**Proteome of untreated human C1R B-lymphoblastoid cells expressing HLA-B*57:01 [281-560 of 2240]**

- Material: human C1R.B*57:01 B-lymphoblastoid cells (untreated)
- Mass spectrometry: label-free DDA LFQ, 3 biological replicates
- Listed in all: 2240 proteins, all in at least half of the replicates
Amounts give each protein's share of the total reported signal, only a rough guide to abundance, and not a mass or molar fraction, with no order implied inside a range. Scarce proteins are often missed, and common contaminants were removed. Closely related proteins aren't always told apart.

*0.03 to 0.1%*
- ACADM, Medium-chain specific acyl-CoA dehydrogenase, mitochondrial
- ACAT2, Acetyl-CoA acetyltransferase, cytosolic
- ACOT7, Cytosolic acyl coenzyme A thioester hydrolase
- ACSL4, Long-chain-fatty-acid--CoA ligase 4
- ACTL8, Actin-like protein 8
- ACTR2, Actin-related protein 2
- ADAR, Double-stranded RNA-specific adenosine deaminase
- ADH5, Alcohol dehydrogenase class-3
- ADSS2, Adenylosuccinate synthetase isozyme 2
- AK2, Adenylate kinase 2, mitochondrial
- AKR1A1, Aldo-keto reductase family 1 member A1
- AKR1B1, Aldo-keto reductase family 1 member B1
- ALYREF, THO complex subunit 4
- ANP32B, Acidic leucine-rich nuclear phosphoprotein 32 family member B
- ANXA7, Annexin A7
- APRT, Adenine phosphoribosyltransferase
- ARHGDIB, Rho GDP-dissociation inhibitor 2
- ARPC1B, Actin-related protein 2/3 complex subunit 1B
- ARPC2, Actin-related protein 2/3 complex subunit 2
- ATP2A2, Sarcoplasmic/endoplasmic reticulum calcium ATPase 2
- ATP5PD, ATP synthase peripheral stalk subunit d, mitochondrial
- ATP5PO, ATP synthase peripheral stalk subunit OSCP, mitochondrial
- BSG, Basigin
- BTF3, Transcription factor BTF3
- BUB3, Mitotic checkpoint protein BUB3
- C1QBP, Complement component 1 Q subcomponent-binding protein, mitochondrial
- CAD, Multifunctional protein CAD
- CAPZA1, F-actin-capping protein subunit alpha-1
- CAPZB, F-actin-capping protein subunit beta
- CBR1, Carbonyl reductase [NADPH] 1
- CDK1, Cyclin-dependent kinase 1
- CDV3, Protein CDV3 homolog
- CLIC1, Chloride intracellular channel protein 1
- CNDP2, Cytosolic non-specific dipeptidase
- CNN2, Calponin-2
- COPA, Coatomer subunit alpha
- COPB1, Coatomer subunit beta
- COPB2, Coatomer subunit beta'
- COX4I1, Cytochrome c oxidase subunit 4 isoform 1, mitochondrial
- CSK, Tyrosine-protein kinase CSK
- CTPS1, CTP synthase 1
- DBI, Acyl-CoA-binding protein
- DDT/DDTL, D-dopachrome decarboxylase
- DDX1, ATP-dependent RNA helicase DDX1
- DDX17, Probable ATP-dependent RNA helicase DDX17
- DDX46, Probable ATP-dependent RNA helicase DDX46
- DDX6, Probable ATP-dependent RNA helicase DDX6
- DHX15, ATP-dependent RNA helicase DHX15
- DNAJA1, DnaJ homolog subfamily A member 1
- DNAJC7, DnaJ homolog subfamily C member 7
- DNMT1, DNA (cytosine-5)-methyltransferase 1
- DPP3, Dipeptidyl peptidase 3
- EFTUD2, 116 kDa U5 small nuclear ribonucleoprotein component
- EIF2S1, Eukaryotic translation initiation factor 2 subunit 1
- EIF2S3/EIF2S3B, Eukaryotic translation initiation factor 2 subunit 3
- EIF3B, Eukaryotic translation initiation factor 3 subunit B
- EIF3C/EIF3CL, Eukaryotic translation initiation factor 3 subunit C
- EIF3D, Eukaryotic translation initiation factor 3 subunit D
- EIF3E, Eukaryotic translation initiation factor 3 subunit E
- EIF3I, Eukaryotic translation initiation factor 3 subunit I
- EIF3L, Eukaryotic translation initiation factor 3 subunit L
- EIF4H, Eukaryotic translation initiation factor 4H
- EIF6, Eukaryotic translation initiation factor 6
- ELAVL1, ELAV-like protein 1
- ERH, Enhancer of rudimentary homolog
- ERP29, Endoplasmic reticulum resident protein 29
- ESD, S-formylglutathione hydrolase
- ETF1, Eukaryotic peptide chain release factor subunit 1
- ETFA, Electron transfer flavoprotein subunit alpha, mitochondrial
- EWSR1, RNA-binding protein EWS
- FBL, rRNA 2'-O-methyltransferase fibrillarin
- FDPS, Farnesyl pyrophosphate synthase
- FH, Fumarate hydratase, mitochondrial
- FKBP1A, Peptidyl-prolyl cis-trans isomerase FKBP1A
- FKBP4, Peptidyl-prolyl cis-trans isomerase FKBP4
- FNBP1, Formin-binding protein 1
- FUBP1, Far upstream element-binding protein 1
- FUS, RNA-binding protein FUS
- GANAB, Neutral alpha-glucosidase AB
- GARS1, Glycine--tRNA ligase
- GCN1, Stalled ribosome sensor GCN1
- GFPT1, Glutamine--fructose-6-phosphate aminotransferase [isomerizing] 1
- GLO1, Lactoylglutathione lyase
- GLUD1/GLUD2, Glutamate dehydrogenase 1, mitochondrial
- GMPS, GMP synthase [glutamine-hydrolyzing]
- GOT1, Aspartate aminotransferase, cytoplasmic
- GRB2, Growth factor receptor-bound protein 2
- GRHPR, Glyoxylate reductase/hydroxypyruvate reductase
- GTF2I, General transcription factor II-I
- H2AZ2/H2AZ1, Histone H2A.V
- HADHA, Trifunctional enzyme subunit alpha, mitochondrial
- HADHB, Trifunctional enzyme subunit beta, mitochondrial
- HCLS1, Hematopoietic lineage cell-specific protein
- HINT1, Adenosine 5'-monophosphoramidase HINT1
- HLA-DQB1, HLA class II histocompatibility antigen, DQ beta 1 chain
- HMGB2, High mobility group protein B2
- HNRNPA0, Heterogeneous nuclear ribonucleoprotein A0
- HNRNPAB, Heterogeneous nuclear ribonucleoprotein A/B
- HNRNPH3, Heterogeneous nuclear ribonucleoprotein H3
- HSD17B10, 3-hydroxyacyl-CoA dehydrogenase type-2
- HSPB1, Heat shock protein beta-1
- IARS1, Isoleucine--tRNA ligase, cytoplasmic
- IDH2, Isocitrate dehydrogenase [NADP], mitochondrial
- IMPDH2, Inosine-5'-monophosphate dehydrogenase 2
- IPO5, Importin-5
- KHDRBS1, KH domain-containing, RNA-binding, signal transduction-associated protein 1
- KPNA2, Importin subunit alpha-1
- LARS1, Leucine--tRNA ligase, cytoplasmic
- LONP1, Lon protease homolog, mitochondrial
- LRRC59, Leucine-rich repeat-containing protein 59
- MACROH2A1, Core histone macro-H2A.1
- MAPRE1, Microtubule-associated protein RP/EB family member 1
- MAT2A, S-adenosylmethionine synthase isoform type-2
- MCM4, DNA replication licensing factor MCM4
- MCM5, DNA replication licensing factor MCM5
- MCM7, DNA replication licensing factor MCM7
- MTDH, Protein LYRIC
- MX1, Interferon-induced GTP-binding protein Mx1
- MYL12A/MYL12B/MYL9, Myosin regulatory light chain 12A
- NAA15, N-alpha-acetyltransferase 15, NatA auxiliary subunit
- NARS1, Asparagine--tRNA ligase, cytoplasmic
- NME1, Nucleoside diphosphate kinase A
- NOLC1, Nucleolar and coiled-body phosphoprotein 1
- NOP2, 28S rRNA (cytosine(4447)-C(5))-methyltransferase
- NOP56, Nucleolar protein 56
- NOP58, Nucleolar protein 58
- NPEPPS, Puromycin-sensitive aminopeptidase
- NUDC, Nuclear migration protein nudC
- NUDT5, ADP-sugar pyrophosphatase
- NUP210, Nuclear pore membrane glycoprotein 210
- NUP93, Nuclear pore complex protein Nup93
- NUTF2, Nuclear transport factor 2
- OLA1, Obg-like ATPase 1
- PABPN1, Polyadenylate-binding protein 2
- PCBP2, Poly(rC)-binding protein 2
- PDCD4, Programmed cell death protein 4
- PDCD5, Programmed cell death protein 5
- PLCG2, 1-phosphatidylinositol 4,5-bisphosphate phosphodiesterase gamma-2
- PLIN3, Perilipin-3
- PPA1, Inorganic pyrophosphatase
- PPP1CA, Serine/threonine-protein phosphatase PP1-alpha catalytic subunit
- PPP2R1A, Serine/threonine-protein phosphatase 2A 65 kDa regulatory subunit A alpha isoform
- PRDX3, Thioredoxin-dependent peroxide reductase, mitochondrial
- PRMT1, Protein arginine N-methyltransferase 1
- PRPS1, Ribose-phosphate pyrophosphokinase 1
- PSMA4, Proteasome subunit alpha type-4
- PSMA5, Proteasome subunit alpha type-5
- PSMA6, Proteasome subunit alpha type-6
- PSMA7/PSMA8, Proteasome subunit alpha type-7
- PSMB1, Proteasome subunit beta type-1
- PSMC4, 26S proteasome regulatory subunit 6B
- PSMD1, 26S proteasome non-ATPase regulatory subunit 1
- PSMD11, 26S proteasome non-ATPase regulatory subunit 11
- PSMD2, 26S proteasome non-ATPase regulatory subunit 2
- PSME2, Proteasome activator complex subunit 2
- PSME3, Proteasome activator complex subunit 3
- PUF60, Poly(U)-binding-splicing factor PUF60
- RAB11B/RAB11A, Ras-related protein Rab-11B
- RAB1B/RAB1C, Ras-related protein Rab-1B
- RAB7A, Ras-related protein Rab-7a
- RALY, RNA-binding protein Raly
- RANGAP1, Ran GTPase-activating protein 1
- RAP1A, Ras-related protein Rap-1A
- RBBP4, Histone-binding protein RBBP4
- RBM14, RNA-binding protein 14
- RBMX/RBMXL1, RNA-binding motif protein, X chromosome
- RCC1, Regulator of chromosome condensation
- RHOA, Transforming protein RhoA
- RPL17, Large ribosomal subunit protein uL22
- RPL18A, Large ribosomal subunit protein eL20
- RPL19, Large ribosomal subunit protein eL19
- RPL21, Large ribosomal subunit protein eL21
- RPL26, Large ribosomal subunit protein uL24
- RPL28, Large ribosomal subunit protein eL28
- RPL31, Large ribosomal subunit protein eL31
- RPL32, Large ribosomal subunit protein eL32
- RPL35, Large ribosomal subunit protein uL29
- RPL35A, Large ribosomal subunit protein eL33
- RPL36, Large ribosomal subunit protein eL36
- RPL9, Large ribosomal subunit protein uL6
- RPN2, Dolichyl-diphosphooligosaccharide--protein glycosyltransferase subunit 2
- RPS10/RPS10P5, Small ribosomal subunit protein eS10
- RPS15A, Small ribosomal subunit protein uS8
- RPS21, Small ribosomal subunit protein eS21
- RPS26/RPS26P11, Small ribosomal subunit protein eS26
- RPS27, Small ribosomal subunit protein eS27
- RPS28, Small ribosomal subunit protein eS28
- RSL1D1, Ribosomal L1 domain-containing protein 1
- RTCB, RNA-splicing ligase RtcB homolog
- SARNP, SAP domain-containing ribonucleoprotein
- SEPTIN11, Septin-11
- SEPTIN7, Septin-7
- SEPTIN9, Septin-9
- SF3A1, Splicing factor 3A subunit 1
- SF3A3, Splicing factor 3A subunit 3
- SF3B1, Splicing factor 3B subunit 1
- SF3B2, Splicing factor 3B subunit 2
- SF3B3, Splicing factor 3B subunit 3
- SH3KBP1, SH3 domain-containing kinase-binding protein 1
- SLC25A3, Solute carrier family 25 member 3
- SLC3A2, Amino acid transporter heavy chain SLC3A2
- SMARCA5, SWI/SNF-related matrix-associated actin-dependent regulator of chromatin subfamily A member 5
- SMC2, Structural maintenance of chromosomes protein 2
- SNRNP200, U5 small nuclear ribonucleoprotein 200 kDa helicase
- SNRPA, U1 small nuclear ribonucleoprotein A
- SNRPD3, Small nuclear ribonucleoprotein Sm D3
- SNU13, NHP2-like protein 1
- SOD1, Superoxide dismutase [Cu-Zn]
- SRP14, Signal recognition particle 14 kDa protein
- SRP9, Signal recognition particle 9 kDa protein
- SRRM2, Serine/arginine repetitive matrix protein 2
- SRSF2/SRSF8, Serine/arginine-rich splicing factor 2
- SRSF3, Serine/arginine-rich splicing factor 3
- SRSF6, Serine/arginine-rich splicing factor 6
- SRSF7, Serine/arginine-rich splicing factor 7
- SSB, Lupus La protein
- SSBP1, Single-stranded DNA-binding protein, mitochondrial
- SSRP1, FACT complex subunit SSRP1
- STAT1, Signal transducer and activator of transcription 1-alpha/beta
- STMN1, Stathmin
- STRAP, Serine-threonine kinase receptor-associated protein
- SUB1, Activated RNA polymerase II transcriptional coactivator p15
- SUMO2, Small ubiquitin-related modifier 2
- SUPT16H, FACT complex subunit SPT16
- TALDO1, Transaldolase
- TCERG1, Transcription elongation regulator 1
- TPM3, Tropomyosin alpha-3 chain
- TPM4, Tropomyosin alpha-4 chain
- TPT1, Translationally-controlled tumor protein
- TTLL12, Tubulin--tyrosine ligase-like protein 12
- TUBA4A, Tubulin alpha-4A chain
- TUBB8, Tubulin beta-8 chain
- TXNL1, Thioredoxin-like protein 1
- UPF1, Regulator of nonsense transcripts 1
- USP14, Ubiquitin carboxyl-terminal hydrolase 14
- USP5, Ubiquitin carboxyl-terminal hydrolase 5
- WDR12, Ribosome biogenesis protein WDR12
- XPO1, Exportin-1
- YWHAG, 14-3-3 protein gamma

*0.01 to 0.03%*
- ACAA2, 3-ketoacyl-CoA thiolase, mitochondrial
- ACAT1, Acetyl-CoA acetyltransferase, mitochondrial
- ADSL, Adenylosuccinate lyase
- ARCN1, Coatomer subunit delta
- ARPC4, Actin-related protein 2/3 complex subunit 4
- ATP5F1C, ATP synthase F(1) complex subunit gamma, mitochondrial
- BOLA2, BolA-like protein 2
- BZW1, eIF5-mimic protein 2
- CHORDC1, Cysteine and histidine-rich domain-containing protein 1
- COPG1, Coatomer subunit gamma-1
- COX5A, Cytochrome c oxidase subunit 5A, mitochondrial
- DDOST, Dolichyl-diphosphooligosaccharide--protein glycosyltransferase 48 kDa subunit
- DLAT, Dihydrolipoyllysine-residue acetyltransferase component of pyruvate dehydrogenase complex, mitochondrial
- EFHD2, EF-hand domain-containing protein D2
- FARSA, Phenylalanine--tRNA ligase alpha subunit
- FDFT1, Squalene synthase
- GSTO1, Glutathione S-transferase omega-1
- HAT1, Histone acetyltransferase type B catalytic subunit
- HDGF, Hepatoma-derived growth factor
- HDLBP, Vigilin
- HNRNPDL, Heterogeneous nuclear ribonucleoprotein D-like
- INPP5D, Phosphatidylinositol 3,4,5-trisphosphate 5-phosphatase 1
- IPO4, Importin-4
- LGALS1, Galectin-1
- LMAN1, Protein ERGIC-53
- NSFL1C, NSFL1 cofactor p47
- PPM1G, Protein phosphatase 1G
- PRDX4, Peroxiredoxin-4
- PRKCSH, Glucosidase 2 subunit beta
- PRPF19, Pre-mRNA-processing factor 19
- PSMA1, Proteasome subunit alpha type-1
- PSMC2, 26S proteasome regulatory subunit 7
- RAD23B, UV excision repair protein RAD23 homolog B
- SMC1A, Structural maintenance of chromosomes protein 1A
- SNRPA1, U2 small nuclear ribonucleoprotein A'
- SRSF9, Serine/arginine-rich splicing factor 9
- U2AF2, Splicing factor U2AF 65 kDa subunit
- UBA2, SUMO-activating enzyme subunit 2
- UBE2L3, Ubiquitin-conjugating enzyme E2 L3
- UQCRC1, Cytochrome b-c1 complex subunit 1, mitochondrial
- YWHAH, 14-3-3 protein eta